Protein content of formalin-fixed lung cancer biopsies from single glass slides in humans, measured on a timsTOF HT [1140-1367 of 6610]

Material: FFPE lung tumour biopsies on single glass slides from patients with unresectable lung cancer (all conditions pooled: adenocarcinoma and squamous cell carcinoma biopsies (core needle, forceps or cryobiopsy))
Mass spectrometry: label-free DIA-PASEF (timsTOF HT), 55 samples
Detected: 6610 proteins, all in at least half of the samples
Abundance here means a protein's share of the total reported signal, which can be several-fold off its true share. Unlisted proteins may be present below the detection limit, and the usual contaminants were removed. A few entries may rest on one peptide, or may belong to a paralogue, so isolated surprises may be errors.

N-acylneuraminate cytidylyltransferase (CMAS) [Q8NFW8]: 140 ppm; Myosin light chain kinase, smooth muscle (MYLK) [Q15746]: 140 ppm; Isoleucine--tRNA ligase, mitochondrial (IARS2) [Q9NSE4]: 140 ppm; Nck-associated protein 1 (NCKAP1) [Q9Y2A7]: 140 ppm; NADH dehydrogenase [ubiquinone] iron-sulfur protein 8, mitochondrial (NDUFS8) [O00217]: 140 ppm; Lon protease homolog, mitochondrial (LONP1) [P36776]: 140 ppm; 5'-AMP-activated protein kinase subunit gamma-1 (PRKAG1) [P54619]: 140 ppm; ATP synthase peripheral stalk subunit b, mitochondrial (ATP5PB) [P24539]: 140 ppm; Tubulin beta-1 chain (TUBB1) [Q9H4B7]: 140 ppm; Neuroplastin (NPTN) [Q9Y639]: 140 ppm; Large ribosomal subunit protein eL33 (RPL35A) [P18077]: 140 ppm; MICOS complex subunit MIC19 (CHCHD3) [Q9NX63]: 140 ppm; Protein SEC13 homolog (SEC13) [P55735]: 140 ppm; Ubiquitin recognition factor in ER-associated degradation protein 1 (UFD1) [Q92890]: 140 ppm; Trifunctional purine biosynthetic protein adenosine-3 (GART) [P22102]: 140 ppm; Tyrosine-protein phosphatase non-receptor type 6 (PTPN6) [P29350]: 140 ppm; SEC23-interacting protein (SEC23IP) [Q9Y6Y8]: 140 ppm; Metalloproteinase inhibitor 1 (TIMP1) [P01033]: 140 ppm; SERPINE1 mRNA-binding protein 1 (SERBP1) [Q8NC51]: 140 ppm; Antigen peptide transporter 1 (TAP1) [Q03518]: 140 ppm; Transmembrane protein 62 (TMEM62) [Q0P6H9]: 140 ppm; Sec1 family domain-containing protein 1 (SCFD1) [Q8WVM8]: 140 ppm; U6 snRNA-associated Sm-like protein LSm4 (LSM4) [Q9Y4Z0]: 140 ppm; Protein transport protein Sec23B (SEC23B) [Q15437]: 140 ppm.
DAZ-associated protein 1 (DAZAP1) [Q96EP5]: 130 ppm; Pre-B-cell leukemia transcription factor-interacting protein 1 (PBXIP1) [Q96AQ6]: 130 ppm; Protein-L-isoaspartate(D-aspartate) O-methyltransferase (PCMT1) [P22061]: 130 ppm; ATPase family AAA domain-containing protein 3A (ATAD3A) [Q9NVI7]: 130 ppm; Small ribosomal subunit protein eS26 (RPS26) [P62854]: 130 ppm; Ubiquitin carboxyl-terminal hydrolase 7 (USP7) [Q93009]: 130 ppm; Hydroxyacyl-coenzyme A dehydrogenase, mitochondrial (HADH) [Q16836]: 130 ppm; Omega-amidase NIT2 (NIT2) [Q9NQR4]: 130 ppm; Cytoplasmic dynein 1 light intermediate chain 2 (DYNC1LI2) [O43237]: 130 ppm; Ladinin-1 (LAD1) [O00515]: 130 ppm; ATP-dependent DNA helicase Q1 (RECQL) [P46063]: 130 ppm; U6 snRNA-associated Sm-like protein LSm5 (LSM5) [Q9Y4Y9]: 130 ppm; Prenylcysteine oxidase 1 (PCYOX1) [Q9UHG3]: 130 ppm; Emerin (EMD) [P50402]: 130 ppm; Bleomycin hydrolase (BLMH) [Q13867]: 130 ppm; Transcription elongation factor SPT4 (SUPT4H1) [P63272]: 130 ppm; Short-chain specific acyl-CoA dehydrogenase, mitochondrial (ACADS) [P16219]: 130 ppm; Programmed cell death protein 5 (PDCD5) [O14737]: 130 ppm; Ornithine aminotransferase, mitochondrial (OAT) [P04181]: 130 ppm; Neutral cholesterol ester hydrolase 1 (NCEH1) [Q6PIU2]: 130 ppm; Desmoglein-3 (DSG3) [P32926]: 130 ppm; Proteasome subunit beta type-2 (PSMB2) [P49721]: 130 ppm; Immunoglobulin heavy variable 3-7 (IGHV3-7) [P01780]: 130 ppm; Ras-related protein R-Ras (RRAS) [P10301]: 130 ppm.
Cytosolic acyl coenzyme A thioester hydrolase (ACOT7) [O00154]: 130 ppm; DNA replication licensing factor MCM2 (MCM2) [P49736]: 130 ppm; DNA topoisomerase 2-beta (TOP2B) [Q02880]: 130 ppm; Glycine--tRNA ligase (GARS1) [P41250]: 130 ppm; SRA stem-loop-interacting RNA-binding protein, mitochondrial (SLIRP) [Q9GZT3]: 130 ppm; Eukaryotic translation initiation factor 4 gamma 2 (EIF4G2) [P78344]: 130 ppm; Protein FAM98B (FAM98B) [Q52LJ0]: 130 ppm; Constitutive coactivator of PPAR-gamma-like protein 1 (FAM120A) [Q9NZB2]: 130 ppm; Sterol carrier protein 2 (SCP2) [P22307]: 130 ppm; Tyrosine-protein phosphatase non-receptor type 1 (PTPN1) [P18031]: 130 ppm; Very-long-chain (3R)-3-hydroxyacyl-CoA dehydratase 3 (HACD3) [Q9P035]: 130 ppm; Importin subunit alpha-3 (KPNA4) [O00629]: 130 ppm; Nicotinamide N-methyltransferase (NNMT) [P40261]: 130 ppm; 2-aminomuconic semialdehyde dehydrogenase (ALDH8A1) [Q9H2A2]: 130 ppm; Transcription factor A, mitochondrial (TFAM) [Q00059]: 130 ppm; Elongation factor G, mitochondrial (GFM1) [Q96RP9]: 130 ppm; Zinc finger protein 706 (ZNF706) [Q9Y5V0]: 130 ppm; Dual specificity protein phosphatase 3 (DUSP3) [P51452]: 130 ppm; Lysosome-associated membrane glycoprotein 2 (LAMP2) [P13473]: 130 ppm; Regulator of nonsense transcripts 1 (UPF1) [Q92900]: 130 ppm; Actin-like protein 6A (ACTL6A) [O96019]: 130 ppm; Probable ATP-dependent RNA helicase DDX46 (DDX46) [Q7L014]: 130 ppm; Bactericidal permeability-increasing protein (BPI) [P17213]: 130 ppm; V-type proton ATPase subunit B, brain isoform (ATP6V1B2) [P21281]: 130 ppm.
Actin-binding protein WASF2 (WASF2) [Q9Y6W5]: 130 ppm; Erlin-1 (ERLIN1) [O75477]: 130 ppm; Cathepsin Z (CTSZ) [Q9UBR2]: 130 ppm; Pre-mRNA-processing factor 6 (PRPF6) [O94906]: 130 ppm; Inter-alpha-trypsin inhibitor heavy chain H4 (ITIH4) [Q14624]: 130 ppm; Glia maturation factor gamma (GMFG) [O60234]: 130 ppm; High affinity immunoglobulin epsilon receptor subunit gamma (FCER1G) [P30273]: 130 ppm; Nuclear migration protein nudC (NUDC) [Q9Y266]: 130 ppm; Immunoglobulin lambda variable 6-57 (IGLV6-57) [P01721]: 130 ppm; Amine oxidase [flavin-containing] A (MAOA) [P21397]: 130 ppm; Far upstream element-binding protein 3 (FUBP3) [Q96I24]: 130 ppm; Serine/arginine repetitive matrix protein 1 (SRRM1) [Q8IYB3]: 130 ppm; Protein HTATIP2 (HTATIP2) [Q9BUP3]: 130 ppm; RNA-binding protein FXR2 (FXR2) [P51116]: 130 ppm; Coactosin-like protein (COTL1) [Q14019]: 130 ppm; Phosphatidylinositol transfer protein beta isoform (PITPNB) [P48739]: 130 ppm; Transportin-1 (TNPO1) [Q92973]: 130 ppm; Peptidyl-prolyl cis-trans isomerase F, mitochondrial (PPIF) [P30405]: 130 ppm; Eukaryotic translation initiation factor 5B (EIF5B) [O60841]: 130 ppm; Disabled homolog 2 (DAB2) [P98082]: 130 ppm; Dynactin subunit 1 (DCTN1) [Q14203]: 130 ppm; Ras-related protein Rab-11B (RAB11B) [Q15907]: 130 ppm; Luc7-like protein 3 (LUC7L3) [O95232]: 130 ppm; Mitochondrial import inner membrane translocase subunit Tim13 (TIMM13) [Q9Y5L4]: 130 ppm.
Nuclear pore complex protein Nup98-Nup96 (NUP98) [P52948]: 130 ppm; eIF5-mimic protein 2 (BZW1) [Q7L1Q6]: 130 ppm; Serine/threonine-protein phosphatase 4 catalytic subunit (PPP4C) [P60510]: 130 ppm; Peroxidasin homolog (PXDN) [Q92626]: 130 ppm; Mitochondrial-processing peptidase subunit beta (PMPCB) [O75439]: 130 ppm; Dysferlin (DYSF) [O75923]: 130 ppm; Ankyrin repeat and SOCS box protein 6 (ASB6) [Q9NWX5]: 130 ppm; Dehydrogenase/reductase SDR family member 7 (DHRS7) [Q9Y394]: 130 ppm; DnaJ homolog subfamily A member 1 (DNAJA1) [P31689]: 130 ppm; Importin subunit alpha-7 (KPNA6) [O60684]: 130 ppm; Pyridoxal kinase (PDXK) [O00764]: 130 ppm; DnaJ homolog subfamily C member 3 (DNAJC3) [Q13217]: 130 ppm; Eukaryotic peptide chain release factor subunit 1 (ETF1) [P62495]: 130 ppm; AH receptor-interacting protein (AIP) [O00170]: 130 ppm; chromosome 17 open reading frame 49 (C17orf49): 130 ppm; Transcription initiation factor IIA subunit 1 (GTF2A1) [P52655]: 130 ppm; Chromodomain-helicase-DNA-binding protein 4 (CHD4) [Q14839]: 130 ppm; Cancer-related nucleoside-triphosphatase (NTPCR) [Q9BSD7]: 130 ppm; Succinate dehydrogenase [ubiquinone] flavoprotein subunit, mitochondrial (SDHA) [P31040]: 130 ppm; Sequestosome-1 (SQSTM1) [Q13501]: 120 ppm; Thioredoxin domain-containing protein 12 (TXNDC12) [O95881]: 120 ppm; Extended synaptotagmin-2 (ESYT2) [A0FGR8]: 120 ppm; Inosine triphosphate pyrophosphatase (ITPA) [Q9BY32]: 120 ppm; Basal cell adhesion molecule (BCAM) [P50895]: 120 ppm.
Cytochrome b5 type B (CYB5B) [O43169]: 120 ppm; DNA replication licensing factor MCM5 (MCM5) [P33992]: 120 ppm; Guanine nucleotide-binding protein G(I)/G(S)/G(O) subunit gamma-2 (GNG2) [P59768]: 120 ppm; Echinoderm microtubule-associated protein-like 4 (EML4) [Q9HC35]: 120 ppm; Small integral membrane protein 20 (SMIM20) [Q8N5G0]: 120 ppm; Protein disulfide-isomerase TMX3 (TMX3) [Q96JJ7]: 120 ppm; NADH dehydrogenase [ubiquinone] 1 alpha subcomplex subunit 9, mitochondrial (NDUFA9) [Q16795]: 120 ppm; Oxygen-dependent coproporphyrinogen-III oxidase, mitochondrial (CPOX) [P36551]: 120 ppm; Cysteine and glycine-rich protein 2 (CSRP2) [Q16527]: 120 ppm; Quinone oxidoreductase (CRYZ) [Q08257]: 120 ppm; Double-strand-break repair protein rad21 homolog (RAD21) [O60216]: 120 ppm; Sorting nexin-12 (SNX12) [Q9UMY4]: 120 ppm; Acylamino-acid-releasing enzyme (APEH) [P13798]: 120 ppm; Golgi-associated plant pathogenesis-related protein 1 (GLIPR2) [Q9H4G4]: 120 ppm; Transmembrane emp24 domain-containing protein 5 (TMED5) [Q9Y3A6]: 120 ppm; Protein transport protein Sec24C (SEC24C) [P53992]: 120 ppm; Syntenin-1 (SDCBP) [O00560]: 120 ppm; Signal transducer and activator of transcription 3 (STAT3) [P40763]: 120 ppm; Selenide, water dikinase 1 (SEPHS1) [P49903]: 120 ppm; Peptidyl-prolyl cis-trans isomerase C (PPIC) [P45877]: 120 ppm; Apoptosis regulator BAX (BAX) [Q07812]: 120 ppm; S-adenosylmethionine synthase isoform type-2 (MAT2A) [P31153]: 120 ppm; Stimulator of interferon genes protein (STING1) [Q86WV6]: 120 ppm; Exportin-2 (CSE1L) [P55060]: 120 ppm.
Serine hydroxymethyltransferase, mitochondrial (SHMT2) [P34897]: 120 ppm; NADH dehydrogenase [ubiquinone] 1 alpha subcomplex subunit 2 (NDUFA2) [O43678]: 120 ppm; Microtubule-associated protein 1B (MAP1B) [P46821]: 120 ppm; EGF-containing fibulin-like extracellular matrix protein 1 (EFEMP1) [Q12805]: 120 ppm; Signal peptidase complex subunit 1 (SPCS1) [Q9Y6A9]: 120 ppm; Acidic leucine-rich nuclear phosphoprotein 32 family member B (ANP32B) [Q92688]: 120 ppm; Protein NipSnap homolog 2 (NIPSNAP2) [O75323]: 120 ppm; Long-chain-fatty-acid--CoA ligase 1 (ACSL1) [P33121]: 120 ppm; Immunoglobulin lambda variable 3-21 (IGLV3-21) [P80748]: 120 ppm; Transmembrane emp24 domain-containing protein 2 (TMED2) [Q15363]: 120 ppm; Mitogen-activated protein kinase 1 (MAPK1) [P28482]: 120 ppm; Nucleoside diphosphate kinase 3 (NME3) [Q13232]: 120 ppm; Trafficking protein particle complex subunit 3 (TRAPPC3) [O43617]: 120 ppm; RNA cytosine C(5)-methyltransferase NSUN2 (NSUN2) [Q08J23]: 120 ppm; 26S proteasome non-ATPase regulatory subunit 13 (PSMD13) [Q9UNM6]: 120 ppm; Extracellular matrix protein 1 (ECM1) [Q16610]: 120 ppm; Structural maintenance of chromosomes protein 1A (SMC1A) [Q14683]: 120 ppm; von Willebrand factor (VWF) [P04275]: 120 ppm; Proteasome subunit beta type-6 (PSMB6) [P28072]: 120 ppm; Anamorsin (CIAPIN1) [Q6FI81]: 120 ppm; Prostaglandin E synthase (PTGES) [O14684]: 120 ppm; Mitochondrial 2-oxoglutarate/malate carrier protein (SLC25A11) [Q02978]: 120 ppm; Serine/arginine-rich splicing factor 5 (SRSF5) [Q13243]: 120 ppm; Neutrophil elastase (ELANE) [P08246]: 120 ppm.
Leukocyte surface antigen CD47 (CD47) [Q08722]: 120 ppm; Very-long-chain enoyl-CoA reductase (TECR) [Q9NZ01]: 120 ppm; Spliceosome associated factor 3, U4/U6 recycling protein (SART3) [Q15020]: 120 ppm; Dipeptidyl peptidase 2 (DPP7) [Q9UHL4]: 120 ppm; SAP domain-containing ribonucleoprotein (SARNP) [P82979]: 120 ppm; Beta-hexosaminidase subunit beta (HEXB) [P07686]: 120 ppm; Rho-associated protein kinase 1 (ROCK1) [Q13464]: 120 ppm; Regulator of microtubule dynamics protein 3 (RMDN3) [Q96TC7]: 120 ppm; Etoposide-induced protein 2.4 homolog (EI24) [O14681]: 120 ppm; Peptidyl-prolyl cis-trans isomerase FKBP10 (FKBP10) [Q96AY3]: 120 ppm; Ceruloplasmin (CP) [P00450]: 120 ppm; Protein PAXX (PAXX) [Q9BUH6]: 120 ppm; Serine palmitoyltransferase 2 (SPTLC2) [O15270]: 120 ppm; Junctional adhesion molecule A (F11R) [Q9Y624]: 120 ppm; Tricarboxylate transport protein, mitochondrial (SLC25A1) [P53007]: 120 ppm; Serine/threonine-protein phosphatase CPPED1 (CPPED1) [Q9BRF8]: 120 ppm; Ragulator complex protein LAMTOR1 (LAMTOR1) [Q6IAA8]: 120 ppm; cAMP-dependent protein kinase type II-alpha regulatory subunit (PRKAR2A) [P13861]: 120 ppm; Immunoglobulin-binding protein 1 (IGBP1) [P78318]: 120 ppm; RNA-binding protein RO60 (RO60) [P10155]: 120 ppm; SNW domain-containing protein 1 (SNW1) [Q13573]: 120 ppm; BAG family molecular chaperone regulator 4 (BAG4) [O95429]: 120 ppm; Agrin (AGRN) [O00468]: 120 ppm; Charged multivesicular body protein 2a (CHMP2A) [O43633]: 120 ppm.
Proteasome subunit beta type-3 (PSMB3) [P49720]: 120 ppm; Sorbitol dehydrogenase (SORD) [Q00796]: 120 ppm; PDZ and LIM domain protein 3 (PDLIM3) [Q53GG5]: 120 ppm; Calcyclin-binding protein (CACYBP) [Q9HB71]: 120 ppm; Stromal membrane-associated protein 2 (SMAP2) [Q8WU79]: 120 ppm; DNA topoisomerase 1 (TOP1) [P11387]: 120 ppm; Protein transport protein Sec24D (SEC24D) [O94855]: 120 ppm; Complement C5 (C5) [P01031]: 120 ppm; Dolichyl-phosphate beta-glucosyltransferase (ALG5) [Q9Y673]: 120 ppm; Dynein light chain 2, cytoplasmic (DYNLL2) [Q96FJ2]: 120 ppm; Peroxiredoxin-like 2A (PRXL2A) [Q9BRX8]: 120 ppm; Macrophage metalloelastase (MMP12) [P39900]: 120 ppm; U4/U6 small nuclear ribonucleoprotein Prp4 (PRPF4) [O43172]: 120 ppm; Carboxypeptidase B2 (CPB2) [Q96IY4]: 120 ppm; Serine/threonine-protein phosphatase 2A activator (PTPA) [Q15257]: 120 ppm; ATP-dependent RNA helicase DDX42 (DDX42) [Q86XP3]: 120 ppm; Serine/threonine-protein kinase PLK1 (PLK1) [P53350]: 120 ppm; Ras-related C3 botulinum toxin substrate 2 (RAC2) [P15153]: 120 ppm; Ras-related protein Rab-14 (RAB14) [P61106]: 110 ppm; Mannose-P-dolichol utilization defect 1 protein (MPDU1) [O75352]: 110 ppm; 26S proteasome non-ATPase regulatory subunit 14 (PSMD14) [O00487]: 110 ppm; Peptidyl-prolyl cis-trans isomerase H (PPIH) [O43447]: 110 ppm; Ubiquitin thioesterase OTUB1 (OTUB1) [Q96FW1]: 110 ppm; DNA replication licensing factor MCM7 (MCM7) [P33993]: 110 ppm.
Probable serine carboxypeptidase CPVL (CPVL) [Q9H3G5]: 110 ppm; Tubulin--tyrosine ligase-like protein 12 (TTLL12) [Q14166]: 110 ppm; Core histone macro-H2A.2 (MACROH2A2) [Q9P0M6]: 110 ppm; Kinesin-like protein KIF2A (KIF2A) [O00139]: 110 ppm; U4/U6 small nuclear ribonucleoprotein Prp3 (PRPF3) [O43395]: 110 ppm; Tubulin-folding cofactor B (TBCB) [Q99426]: 110 ppm; Isocitrate dehydrogenase [NAD] subunit gamma, mitochondrial (IDH3G) [P51553]: 110 ppm; Alpha-centractin (ACTR1A) [P61163]: 110 ppm; Apolipoprotein B-100 (APOB) [P04114]: 110 ppm; Desmoglein-2 (DSG2) [Q14126]: 110 ppm; H/ACA ribonucleoprotein complex subunit 1 (GAR1) [Q9NY12]: 110 ppm; BPI fold-containing family B member 1 (BPIFB1) [Q8TDL5]: 110 ppm.